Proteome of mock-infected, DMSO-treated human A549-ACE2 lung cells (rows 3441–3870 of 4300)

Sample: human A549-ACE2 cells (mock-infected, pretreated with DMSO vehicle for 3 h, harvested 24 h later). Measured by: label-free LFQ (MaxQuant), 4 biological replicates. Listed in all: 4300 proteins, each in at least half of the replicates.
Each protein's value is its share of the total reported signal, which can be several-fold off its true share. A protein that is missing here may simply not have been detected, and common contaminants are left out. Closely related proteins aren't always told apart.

Symbol	Description	Share (ppm)	Found in
CXorf38	Uncharacterized protein CXorf38	11	4/4
RNASEH2C	Ribonuclease H2 subunit C	11	3/4
LPIN1	Phosphatidate phosphatase LPIN1	11	4/4
KIN	DNA/RNA-binding protein KIN17	11	3/4
ARFGAP3	ADP-ribosylation factor GTPase-activating protein 3	11	4/4
IKBKB	Inhibitor of nuclear factor kappa-B kinase subunit beta	11	3/4
CTU2	Cytoplasmic tRNA 2-thiolation protein 2	11	4/4
MPZL1	Myelin protein zero-like protein 1	11	2/4
STX18	Syntaxin-18	11	4/4
SMARCD2	SWI/SNF-related matrix-associated actin-dependent regulator of chromatin subfamily D member 2	11	4/4
PTDSS2	Phosphatidylserine synthase 2	11	4/4
AGPAT5	1-acyl-sn-glycerol-3-phosphate acyltransferase epsilon	11	3/4
CLGN	Calmegin	11	3/4
UBE2T	Ubiquitin-conjugating enzyme E2 T	11	3/4
POLR1F	DNA-directed RNA polymerase I subunit RPA43	11	4/4
STK26	Serine/threonine-protein kinase 26	11	4/4
NIPSNAP3A	Protein NipSnap homolog 3A	11	4/4
YTHDF1	YTH domain-containing family protein 1	11	4/4
RPP40	Ribonuclease P protein subunit p40	11	3/4
CCDC22	Coiled-coil domain-containing protein 22	10	4/4
MRPL30	Large ribosomal subunit protein uL30m	10	3/4
KCMF1	E3 ubiquitin-protein ligase KCMF1	10	4/4
NME3	Nucleoside diphosphate kinase 3	10	3/4
COG5	Conserved oligomeric Golgi complex subunit 5	10	3/4
GGA2	ADP-ribosylation factor-binding protein GGA2	10	4/4
BPTF	Nucleosome-remodeling factor subunit BPTF	10	4/4
GTF2E2	Transcription initiation factor IIE subunit beta	10	3/4
ACAD11	Acyl-CoA dehydrogenase family member 11	10	4/4
MAPK3	Mitogen-activated protein kinase 3	10	4/4
LDAH	Lipid droplet-associated hydrolase	10	4/4
NDC1	Nucleoporin NDC1	10	4/4
PLGRKT	Plasminogen receptor (KT)	10	3/4
HRAS	GTPase HRas	10	3/4
PPIP5K2	Inositol hexakisphosphate and diphosphoinositol-pentakisphosphate kinase 2	10	3/4
NT5C	5'(3')-deoxyribonucleotidase, cytosolic type	10	3/4
MRTFB	Myocardin-related transcription factor B	10	4/4
UTP6	U3 small nucleolar RNA-associated protein 6 homolog	10	4/4
POF1B	Protein POF1B	10	4/4
PITHD1	PITH domain-containing protein 1	10	3/4
COA7	Cytochrome c oxidase assembly factor 7	10	4/4
MAP1S	Microtubule-associated protein 1S	10	4/4
ZNF281	Zinc finger protein 281	10	4/4
COQ3	Ubiquinone biosynthesis O-methyltransferase, mitochondrial	10	4/4
RNF31	E3 ubiquitin-protein ligase RNF31	10	4/4
EPHB2	Ephrin type-B receptor 2	10	3/4
ISCA2	Iron-sulfur cluster assembly 2 homolog, mitochondrial	10	4/4
NSUN4	5-cytosine rRNA methyltransferase NSUN4	10	3/4
SSU72	RNA polymerase II subunit A C-terminal domain phosphatase SSU72	10	4/4
ITPRID2	Protein ITPRID2	10	4/4
NSMCE3	Non-structural maintenance of chromosomes element 3 homolog	10	4/4
POLA2	DNA polymerase alpha subunit B	10	4/4
NUDT19	Acyl-coenzyme A diphosphatase NUDT19	10	4/4
RIOK2	Serine/threonine-protein kinase RIO2	10	3/4
BLOC1S2	Biogenesis of lysosome-related organelles complex 1 subunit 2	10	3/4
SPEN	Msx2-interacting protein	10	4/4
CAVIN3	Caveolae-associated protein 3	10	3/4
UBE2E1	Ubiquitin-conjugating enzyme E2 E1	10	3/4
ZDHHC5	Palmitoyltransferase ZDHHC5	10	4/4
POLR2D	DNA-directed RNA polymerase II subunit RPB4	10	3/4
DNMBP	Dynamin-binding protein	10	3/4
C12orf57	Protein C10	10	4/4
PROCR	Endothelial protein C receptor	10	4/4
LAGE3	EKC/KEOPS complex subunit LAGE3	10	2/4
HELLS	Lymphoid-specific helicase	10	4/4
CEND1	Cell cycle exit and neuronal differentiation protein 1	10	4/4
ZDHHC13	Palmitoyltransferase ZDHHC13	10	4/4
CNOT10	CCR4-NOT transcription complex subunit 10	10	4/4
TIMELESS	Protein timeless homolog	10	3/4
MRPL28	Large ribosomal subunit protein bL28m	10	3/4
ZC3H13	Zinc finger CCCH domain-containing protein 13	10	4/4
TAB1	TGF-beta-activated kinase 1 and MAP3K7-binding protein 1	10	3/4
CAAP1	Caspase activity and apoptosis inhibitor 1	9.9	3/4
MBD2	Methyl-CpG-binding domain protein 2	9.9	3/4
RELCH	RAB11-binding protein RELCH	9.9	4/4
SURF1	Surfeit locus protein 1	9.9	3/4
H1-4	Histone H1.4	9.9	3/4
OPLAH	5-oxoprolinase	9.9	3/4
ENDOG	Endonuclease G, mitochondrial	9.9	3/4
AP1S1	AP-1 complex subunit sigma-1A	9.9	3/4
MRPS17	Small ribosomal subunit protein uS17m	9.9	3/4
STK39	STE20/SPS1-related proline-alanine-rich protein kinase	9.9	3/4
DIS3L2	DIS3-like exonuclease 2	9.9	4/4
RANBP9	Ran-binding protein 9	9.8	4/4
WDR4	tRNA (guanine-N(7)-)-methyltransferase non-catalytic subunit WDR4	9.8	3/4
MED1	Mediator of RNA polymerase II transcription subunit 1	9.8	4/4
RSF1	Remodeling and spacing factor 1	9.8	3/4
STX3	Syntaxin-3	9.8	3/4
VPS53	Vacuolar protein sorting-associated protein 53 homolog	9.8	4/4
PTCD1	Pentatricopeptide repeat-containing protein 1, mitochondrial	9.8	3/4
CRIM1	Cysteine-rich motor neuron 1 protein	9.8	4/4
IQSEC2	IQ motif and SEC7 domain-containing protein 2	9.8	4/4
TBC1D4	TBC1 domain family member 4	9.8	3/4
MTIF2	Translation initiation factor IF-2, mitochondrial	9.8	4/4
AKAP9	A-kinase anchor protein 9	9.7	3/4
MSRA	Mitochondrial peptide methionine sulfoxide reductase	9.7	4/4
IVNS1ABP	Influenza virus NS1A-binding protein	9.7	3/4
ACSS1	Acetyl-coenzyme A synthetase 2-like, mitochondrial	9.7	3/4
REPIN1	DNA-binding protein REPIN1	9.7	4/4
CEP55	Centrosomal protein of 55 kDa	9.7	4/4
POP7	Ribonuclease P protein subunit p20	9.6	4/4
GINS4	DNA replication complex GINS protein SLD5	9.6	4/4
YRDC	Threonylcarbamoyl-AMP synthase	9.6	4/4
GNL1	Guanine nucleotide-binding protein-like 1	9.6	4/4
IRS2	Insulin receptor substrate 2	9.6	4/4
DDX31	ATP-dependent DNA helicase DDX31	9.6	4/4
TSEN34	tRNA-splicing endonuclease subunit Sen34	9.6	4/4
EML2	Echinoderm microtubule-associated protein-like 2	9.6	3/4
TMEM209	Transmembrane protein 209	9.5	3/4
FOXK2	Forkhead box protein K2	9.5	4/4
PRCC	Proline-rich protein PRCC	9.5	4/4
EPB41	Protein 4.1	9.5	4/4
AGO2	Protein argonaute-2	9.5	3/4
PRRC2B	Protein PRRC2B	9.5	4/4
LRP10	Low-density lipoprotein receptor-related protein 10	9.5	4/4
MTG1	Mitochondrial ribosome-associated GTPase 1	9.5	4/4
APTX	Aprataxin	9.5	4/4
ETFDH	Electron transfer flavoprotein-ubiquinone oxidoreductase, mitochondrial	9.5	3/4
NSMCE1	Non-structural maintenance of chromosomes element 1 homolog	9.4	4/4
CDK13	Cyclin-dependent kinase 13	9.4	4/4
RBFOX2/RBFOX1	RNA binding protein fox-1 homolog 2	9.4	4/4
CHURC1	Protein Churchill	9.4	3/4
SFSWAP	Splicing factor, suppressor of white-apricot homolog	9.4	4/4
GNPAT	Dihydroxyacetone phosphate acyltransferase	9.4	3/4
MRGBP	MRG/MORF4L-binding protein	9.4	4/4
NUP58	Nucleoporin p58/p45	9.4	4/4
VPS35L	VPS35 endosomal protein-sorting factor-like	9.4	4/4
NOM1	Nucleolar MIF4G domain-containing protein 1	9.3	4/4
IWS1	Protein IWS1 homolog	9.3	4/4
SLC30A6	Zinc transporter 6	9.3	3/4
MPDZ	Multiple PDZ domain protein	9.3	4/4
MFSD10	Major facilitator superfamily domain-containing protein 10	9.3	3/4
CASP3	Caspase-3	9.3	3/4
THG1L	Probable tRNA(His) guanylyltransferase	9.3	4/4
DTX2	Probable E3 ubiquitin-protein ligase DTX2	9.3	4/4
HAUS8	HAUS augmin-like complex subunit 8	9.3	3/4
SLU7	Pre-mRNA-splicing factor SLU7	9.2	4/4
SIRT5	NAD-dependent protein deacylase sirtuin-5, mitochondrial	9.2	3/4
FRG1	Protein FRG1	9.2	4/4
NAA35	N-alpha-acetyltransferase 35, NatC auxiliary subunit	9.2	3/4
SUGP1	SURP and G-patch domain-containing protein 1	9.2	4/4
CDK7	Cyclin-dependent kinase 7	9.1	4/4
CNOT11	CCR4-NOT transcription complex subunit 11	9.1	3/4
RPS6KB1	Ribosomal protein S6 kinase beta-1	9.1	4/4
BAG5	BAG family molecular chaperone regulator 5	9.1	4/4
CARD19	Caspase recruitment domain-containing protein 19	9.1	4/4
SMG1	Serine/threonine-protein kinase SMG1	9.1	3/4
ARHGEF10	Rho guanine nucleotide exchange factor 10	9.1	4/4
MGMT	Methylated-DNA--protein-cysteine methyltransferase	9.1	3/4
C18orf32	UPF0729 protein C18orf32	9.1	4/4
HEATR3	HEAT repeat-containing protein 3	9.1	4/4
NRP2	Neuropilin-2	9	4/4
MYD88	Myeloid differentiation primary response protein MyD88	9	4/4
MORF4L1	Mortality factor 4-like protein 1	9	3/4
EPHX2	Bifunctional epoxide hydrolase 2	9	4/4
TRAPPC5	Trafficking protein particle complex subunit 5	9	4/4
TPP1	Tripeptidyl-peptidase 1	9	3/4
MRPL21	Large ribosomal subunit protein bL21m	9	4/4
CCN1	CCN family member 1	9	3/4
MUC5AC	Mucin-5AC	8.9	4/4
MZT2A	Mitotic-spindle organizing protein 2A	8.9	4/4
DNAJC5	DnaJ homolog subfamily C member 5	8.9	3/4
CRELD2	Protein disulfide isomerase CRELD2	8.9	3/4
POU2F1/POU2F2/POU2F3	POU domain, class 2, transcription factor 1	8.9	4/4
CLPTM1L	Lipid scramblase CLPTM1L	8.9	4/4
TBC1D17	TBC1 domain family member 17	8.9	3/4
ATP5MJ	ATP synthase F(0) complex subunit j, mitochondrial	8.9	3/4
RABGEF1	Rab5 GDP/GTP exchange factor	8.9	4/4
NEK7	Serine/threonine-protein kinase Nek7	8.9	4/4
COQ8B	Atypical kinase COQ8B, mitochondrial	8.9	4/4
TPMT	Thiopurine S-methyltransferase	8.9	3/4
LRRC20	Leucine-rich repeat-containing protein 20	8.9	4/4
AAMP	Angio-associated migratory cell protein	8.9	3/4
STX6	Syntaxin-6	8.9	3/4
SPATA20	Spermatogenesis-associated protein 20	8.8	4/4
WDR55	WD repeat-containing protein 55	8.8	4/4
GPN1	GPN-loop GTPase 1	8.8	3/4
DPH6	Diphthine--ammonia ligase	8.8	3/4
COMMD1	COMM domain-containing protein 1	8.8	3/4
AK4	Adenylate kinase 4, mitochondrial	8.8	4/4
DCXR	L-xylulose reductase	8.8	3/4
PLCG1	1-phosphatidylinositol 4,5-bisphosphate phosphodiesterase gamma-1	8.7	3/4
CHAF1B	Chromatin assembly factor 1 subunit B	8.7	4/4
HIKESHI	Protein Hikeshi	8.7	3/4
VPS37A	Vacuolar protein sorting-associated protein 37A	8.7	4/4
LDLRAP1	Low density lipoprotein receptor adapter protein 1	8.7	3/4
PHF14	PHD finger protein 14	8.7	3/4
CHRAC1	Chromatin accessibility complex protein 1	8.7	4/4
ARHGAP5	Rho GTPase-activating protein 5	8.7	3/4
EXOSC9	Exosome complex component RRP45	8.7	4/4
SPECC1L	Cytospin-A	8.7	4/4
SLC67A1	Solute carrier family 67 member A1	8.7	3/4
CEP41	Centrosomal protein of 41 kDa	8.6	4/4
VPS45	Vacuolar protein sorting-associated protein 45	8.6	3/4
ARPC1A	Actin-related protein 2/3 complex subunit 1A	8.6	3/4
ACADS	Short-chain specific acyl-CoA dehydrogenase, mitochondrial	8.6	4/4
VPS25	Vacuolar protein-sorting-associated protein 25	8.6	3/4
RICTOR	Rapamycin-insensitive companion of mTOR	8.6	4/4
HEATR5A	HEAT repeat-containing protein 5A	8.6	4/4
PDCD2L	Programmed cell death protein 2-like	8.6	3/4
DENND10/DENND10P1	DENN domain-containing protein 10	8.5	3/4
CTU1	Cytoplasmic tRNA 2-thiolation protein 1	8.5	3/4
GID8	Glucose-induced degradation protein 8 homolog	8.5	4/4
DTX3L	E3 ubiquitin-protein ligase DTX3L	8.5	4/4
PDPK1/PDPK2P	3-phosphoinositide-dependent protein kinase 1	8.5	4/4
DNAJC21	DnaJ homolog subfamily C member 21	8.5	3/4
CPNE8	Copine-8	8.5	4/4
WDFY1	WD repeat and FYVE domain-containing protein 1	8.5	3/4
URB2	Unhealthy ribosome biogenesis protein 2 homolog	8.5	4/4
OAS1	2'-5'-oligoadenylate synthase 1	8.5	4/4
RASSF2	Ras association domain-containing protein 2	8.4	4/4
ARMC10	Armadillo repeat-containing protein 10	8.4	4/4
EPN2	Epsin-2	8.4	3/4
CXADR	Coxsackievirus and adenovirus receptor	8.4	4/4
ARK2N	Protein ARK2N	8.4	4/4
TBC1D13	TBC1 domain family member 13	8.4	4/4
KIF22	Kinesin-like protein KIF22	8.4	4/4
GPR107	Protein GPR107	8.4	4/4
ZNF428	Zinc finger protein 428	8.4	3/4
ZC3H7A	Zinc finger CCCH domain-containing protein 7A	8.4	4/4
TDRD3	Tudor domain-containing protein 3	8.3	3/4
REPS1	RalBP1-associated Eps domain-containing protein 1	8.3	4/4
RNF113A	E3 ubiquitin-protein ligase RNF113A	8.3	3/4
HPS6	BLOC-2 complex member HPS6	8.3	4/4
ITCH	E3 ubiquitin-protein ligase Itchy homolog	8.3	3/4
KIDINS220	Kinase D-interacting substrate of 220 kDa	8.3	4/4
PDIA5	Protein disulfide-isomerase A5	8.3	3/4
MVB12A	Multivesicular body subunit 12A	8.3	4/4
PUM2	Pumilio homolog 2	8.2	4/4
SBNO1	Protein strawberry notch homolog 1	8.2	4/4
RPS19BP1	Active regulator of SIRT1	8.2	4/4
ISY1	Pre-mRNA-splicing factor ISY1 homolog	8.2	3/4
MFN2	Mitofusin-2	8.2	4/4
YIPF5	Protein YIPF5	8.2	4/4
SGTB	Small glutamine-rich tetratricopeptide repeat-containing protein beta	8.2	3/4
USP25	Ubiquitin carboxyl-terminal hydrolase 25	8.2	4/4
CDK4	Cyclin-dependent kinase 4	8.2	4/4
SLC39A11	Zinc transporter ZIP11	8.2	3/4
RNF126	E3 ubiquitin-protein ligase RNF126	8.1	3/4
RHBDD2	Rhomboid domain-containing protein 2	8.1	3/4
CSRP2	Cysteine and glycine-rich protein 2	8.1	3/4
NDUFB1	NADH dehydrogenase [ubiquinone] 1 beta subcomplex subunit 1	8.1	4/4
WDR46	WD repeat-containing protein 46	8.1	3/4
RMDN1	Regulator of microtubule dynamics protein 1	8.1	4/4
APPL2	DCC-interacting protein 13-beta	8.1	4/4
SIGMAR1	Sigma non-opioid intracellular receptor 1	8.1	3/4
OTULIN	Ubiquitin thioesterase otulin	8.1	3/4
BTAF1	TATA-binding protein-associated factor 172	8.1	4/4
CEACAM5	Cell adhesion molecule CEACAM5	8	3/4
NEBL	Nebulette	8	4/4
THOC5	THO complex subunit 5	8	4/4
UBE2G1	Ubiquitin-conjugating enzyme E2 G1	8	4/4
PDRG1	p53 and DNA damage-regulated protein 1	8	3/4
WDR75	WD repeat-containing protein 75	8	4/4
PHC2	Polyhomeotic-like protein 2	8	4/4
NDUFB7	NADH dehydrogenase [ubiquinone] 1 beta subcomplex subunit 7	8	2/4
SAMD4B	Protein Smaug homolog 2	8	4/4
Q6ZSR9	Uncharacterized protein FLJ45252	8	3/4
PPIE	Peptidyl-prolyl cis-trans isomerase E	8	4/4
DLGAP5	Disks large-associated protein 5	8	4/4
HMCES	Abasic site processing protein HMCES	8	2/4
CCDC90B	Coiled-coil domain-containing protein 90B, mitochondrial	8	4/4
SYNJ2BP	Synaptojanin-2-binding protein	8	2/4
KRAS	GTPase KRas	7.9	2/4
TM9SF1	Transmembrane 9 superfamily member 1	7.9	2/4
SCAMP2	Secretory carrier-associated membrane protein 2	7.9	4/4
CRYZL1	Quinone oxidoreductase-like protein 1	7.9	3/4
CAMK2G	Calcium/calmodulin-dependent protein kinase type II subunit gamma	7.9	4/4
REXO4	RNA exonuclease 4	7.9	4/4
SLC39A10	Zinc transporter ZIP10	7.9	4/4
LTV1	Protein LTV1 homolog	7.9	3/4
LYRM7	Complex III assembly factor LYRM7	7.9	3/4
TACC3	Transforming acidic coiled-coil-containing protein 3	7.9	3/4
WDR26	WD repeat-containing protein 26	7.8	4/4
ETNK1	Ethanolamine kinase 1	7.8	4/4
KAT7	Histone acetyltransferase KAT7	7.8	4/4
RAP2C/RAP2A	Ras-related protein Rap-2c	7.8	3/4
RHOF	Rho-related GTP-binding protein RhoF	7.8	2/4
NSD2	Histone-lysine N-methyltransferase NSD2	7.8	4/4
SPRYD7	SPRY domain-containing protein 7	7.8	4/4
DUS3L	tRNA-dihydrouridine(47) synthase [NAD(P)(+)]-like	7.8	3/4
ZFYVE19	Abscission/NoCut checkpoint regulator	7.8	4/4
NEDD4L	E3 ubiquitin-protein ligase NEDD4-like	7.8	3/4
TRIM4	E3 ubiquitin-protein ligase TRIM4	7.8	4/4
NSMCE2	E3 SUMO-protein ligase NSE2	7.8	3/4
PGGT1B	Geranylgeranyl transferase type-1 subunit beta	7.7	4/4
METTL15	12S rRNA N(4)-cytidine methyltransferase METTL15	7.7	3/4
AJUBA	LIM domain-containing protein ajuba	7.7	3/4
TPBG	Trophoblast glycoprotein	7.6	4/4
UBE4A	Ubiquitin conjugation factor E4 A	7.6	3/4
PCID2	PCI domain-containing protein 2	7.6	4/4
COQ7	NADPH-dependent 3-demethoxyubiquinone 3-hydroxylase, mitochondrial	7.6	3/4
MOSPD2	Motile sperm domain-containing protein 2	7.6	4/4
OPA3	Optic atrophy 3 protein	7.6	4/4
EEFSEC	Selenocysteine-specific elongation factor	7.6	3/4
JAK1	Tyrosine-protein kinase JAK1	7.6	3/4
RAB8B	Ras-related protein Rab-8B	7.6	4/4
SDE2	Splicing regulator SDE2	7.5	4/4
RIOX1	Ribosomal oxygenase 1	7.5	3/4
ANKMY2	Ankyrin repeat and MYND domain-containing protein 2	7.5	4/4
C5orf24	UPF0461 protein C5orf24	7.5	3/4
CASP6	Caspase-6	7.5	4/4
EXD2	Exonuclease 3'-5' domain-containing protein 2	7.5	4/4
TRAPPC4	Trafficking protein particle complex subunit 4	7.4	4/4
TCF25	Ribosome quality control complex subunit TCF25	7.4	3/4
NDUFA12	NADH dehydrogenase [ubiquinone] 1 alpha subcomplex subunit 12	7.4	2/4
TCAF1	TRPM8 channel-associated factor 1	7.4	3/4
IGF2BP2	Insulin-like growth factor 2 mRNA-binding protein 2	7.4	3/4
INTS3	Integrator complex subunit 3	7.4	4/4
PPP1R2/PPP1R2B	Protein phosphatase inhibitor 2	7.4	4/4
PSMB8	Proteasome subunit beta type-8	7.4	3/4
RCCD1	RCC1 domain-containing protein 1	7.3	3/4
NSUN5	28S rRNA (cytosine-C(5))-methyltransferase	7.3	4/4
LMAN2L	VIP36-like protein	7.3	3/4
PPHLN1	Periphilin-1	7.3	3/4
AHR	Aryl hydrocarbon receptor	7.2	3/4
TAP1	Antigen peptide transporter 1	7.2	4/4
MRPL20	Large ribosomal subunit protein bL20m	7.2	3/4
ITPK1	Inositol-tetrakisphosphate 1-kinase	7.2	3/4
APOOL	MICOS complex subunit MIC27	7.2	4/4
POLR2J/POLR2J3/POLR2J2	DNA-directed RNA polymerase II subunit RPB11-a	7.2	3/4
NFYC	Nuclear transcription factor Y subunit gamma	7.2	4/4
RIMOC1	RAB7A-interacting MON1-CCZ1 complex subunit 1	7.2	3/4
IRAK1	Interleukin-1 receptor-associated kinase 1	7.2	4/4
DCDC2	Doublecortin domain-containing protein 2	7.2	4/4
PIP4K2A	Phosphatidylinositol 5-phosphate 4-kinase type-2 alpha	7.2	4/4
SPTBN2	Spectrin beta chain, non-erythrocytic 2	7.2	4/4
ATE1	Arginyl-tRNA--protein transferase 1	7.1	3/4
DDX28	Probable ATP-dependent RNA helicase DDX28	7.1	3/4
FASTKD2	FAST kinase domain-containing protein 2, mitochondrial	7.1	3/4
TBCC	Tubulin-specific chaperone C	7.1	3/4
DHRS3	Short-chain dehydrogenase/reductase 3	7.1	4/4
PCF11	Pre-mRNA cleavage complex 2 protein Pcf11	7.1	4/4
HMGCR	3-hydroxy-3-methylglutaryl-coenzyme A reductase	7	3/4
EML1	Echinoderm microtubule-associated protein-like 1	7	4/4
PDCD4	Programmed cell death protein 4	7	4/4
NABP2	SOSS complex subunit B1	7	4/4
RIPK1	Receptor-interacting serine/threonine-protein kinase 1	7	4/4
ZNFX1	NFX1-type zinc finger-containing protein 1	7	3/4
NAGLU	Alpha-N-acetylglucosaminidase	7	4/4
FAM20B	Glycosaminoglycan xylosylkinase	7	4/4
VAV2	Guanine nucleotide exchange factor VAV2	7	4/4
AMIGO2	Amphoterin-induced protein 2	7	3/4
GPATCH8	G patch domain-containing protein 8	7	3/4
KLHDC4	Kelch domain-containing protein 4	7	3/4
ZFAND6	AN1-type zinc finger protein 6	7	3/4
CARNMT1	Carnosine N-methyltransferase	7	4/4
RPTOR	Regulatory-associated protein of mTOR	6.9	3/4
CASC3	Protein CASC3	6.9	4/4
SCPEP1	Retinoid-inducible serine carboxypeptidase	6.9	3/4
ASCC2	Activating signal cointegrator 1 complex subunit 2	6.9	3/4
UQCC1	Ubiquinol-cytochrome c reductase complex assembly factor 1	6.9	4/4
NUP42	Nucleoporin NUP42	6.9	4/4
MICALL1	MICAL-like protein 1	6.9	3/4
PITPNA	Phosphatidylinositol transfer protein alpha isoform	6.9	2/4
MAN1B1	Endoplasmic reticulum mannosyl-oligosaccharide 1,2-alpha-mannosidase	6.9	4/4
GAN	Gigaxonin	6.9	4/4
CYBA	Cytochrome b-245 light chain	6.8	2/4
PROSER2	Proline and serine-rich protein 2	6.8	3/4
MCRIP1	Mapk-regulated corepressor-interacting protein 1	6.8	2/4
LYSMD2	LysM and putative peptidoglycan-binding domain-containing protein 2	6.8	4/4
ATP5MF	ATP synthase F(0) complex subunit f, mitochondrial	6.8	4/4
TJP3	Tight junction protein ZO-3	6.8	4/4
GLE1	mRNA export factor GLE1	6.8	3/4
MBLAC2	Acyl-coenzyme A thioesterase MBLAC2	6.8	3/4
KCTD5	BTB/POZ domain-containing protein KCTD5	6.7	4/4
AURKB	Aurora kinase B	6.7	4/4
DIPK2A	Divergent protein kinase domain 2A	6.7	4/4
ACP2	Lysosomal acid phosphatase	6.7	3/4
YIPF3	Protein YIPF3	6.7	3/4
CFAP298	Cilia- and flagella-associated protein 298	6.7	3/4
PPM1H	Protein phosphatase 1H	6.7	4/4
AGA	N(4)-(beta-N-acetylglucosaminyl)-L-asparaginase	6.7	4/4
EXOC2	Exocyst complex component 2	6.7	4/4
TFB1M	Dimethyladenosine transferase 1, mitochondrial	6.7	3/4
EXOC6B	Exocyst complex component 6B	6.7	4/4
ARHGAP21	Rho GTPase-activating protein 21	6.7	3/4
QRICH1	Transcriptional regulator QRICH1	6.7	4/4
SCAF8	SR-related and CTD-associated factor 8	6.6	3/4
MRPL57	Large ribosomal subunit protein mL63	6.6	2/4
P3H3	Prolyl 3-hydroxylase 3	6.6	3/4
LSM1	U6 snRNA-associated Sm-like protein LSm1	6.6	3/4
WDR3	WD repeat-containing protein 3	6.6	3/4
TCEAL4	Transcription elongation factor A protein-like 4	6.6	3/4
PPT1	Palmitoyl-protein thioesterase 1	6.6	4/4
TAOK3	Serine/threonine-protein kinase TAO3	6.6	4/4
SPTY2D1	Protein SPT2 homolog	6.6	3/4
MRPS21	Small ribosomal subunit protein bS21m	6.6	3/4
BCS1L	Mitochondrial chaperone BCS1	6.6	4/4
GGPS1	Geranylgeranyl pyrophosphate synthase	6.6	3/4
PCIF1	mRNA (2'-O-methyladenosine-N(6)-)-methyltransferase	6.6	3/4
VPS26C	Vacuolar protein sorting-associated protein 26C	6.5	4/4
GHDC	GH3 domain-containing protein	6.5	3/4
HPS3	BLOC-2 complex member HPS3	6.5	4/4
SPC24	Kinetochore protein Spc24	6.5	4/4
INTS4	Integrator complex subunit 4	6.5	4/4
MRPL33	Large ribosomal subunit protein bL33m	6.5	3/4
CDC40	Pre-mRNA-processing factor 17	6.5	3/4
SLC12A4	Solute carrier family 12 member 4	6.4	3/4
PARG	Poly(ADP-ribose) glycohydrolase	6.4	4/4
AKAP17A	A-kinase anchor protein 17A	6.4	4/4
HLTF	Helicase-like transcription factor	6.4	4/4
PPOX	Protoporphyrinogen oxidase	6.4	4/4
UBXN6	UBX domain-containing protein 6	6.4	4/4
CDIPT	CDP-diacylglycerol--inositol 3-phosphatidyltransferase	6.4	2/4
GPCPD1	Glycerophosphocholine phosphodiesterase GPCPD1	6.4	4/4
FLRT3	Leucine-rich repeat transmembrane protein FLRT3	6.3	4/4
FRYL	Protein furry homolog-like	6.3	3/4
DICER1	Endoribonuclease Dicer	6.3	3/4
AFG2B	ATPase family gene 2 protein homolog B	6.3	3/4
TIMM10B	Mitochondrial import inner membrane translocase subunit Tim10 B	6.3	3/4
ABCB10	ATP-binding cassette sub-family B member 10, mitochondrial	6.3	3/4
TSSC4	U5 small nuclear ribonucleoprotein TSSC4	6.2	3/4
RBKS	Ribokinase	6.2	4/4
CTDSPL2	CTD small phosphatase-like protein 2	6.2	4/4
VAMP2	Vesicle-associated membrane protein 2	6.2	3/4
CHTF18	Chromosome transmission fidelity protein 18 homolog	6.2	3/4
ATG16L1	Autophagy-related protein 16-1	6.2	2/4
LENG9	Leukocyte receptor cluster member 9	6.2	4/4
ARID2	AT-rich interactive domain-containing protein 2	6.2	4/4
GTF2A2	Transcription initiation factor IIA subunit 2	6.1	2/4
KIF14	Kinesin-like protein KIF14	6.1	3/4
AURKA	Aurora kinase A	6.1	4/4
SEC24D	Protein transport protein Sec24D	6.1	3/4
SBF1	Myotubularin-related protein 5	6.1	3/4
HSD17B7	3-keto-steroid reductase/17-beta-hydroxysteroid dehydrogenase 7	6.1	3/4
WDR45	WD repeat domain phosphoinositide-interacting protein 4	6.1	4/4
FNDC3A	Fibronectin type-III domain-containing protein 3A	6.1	4/4
RNGTT	mRNA-capping enzyme	6.1	4/4
MIF4GD	MIF4G domain-containing protein	6	3/4
URB1	Nucleolar pre-ribosomal-associated protein 1	6	3/4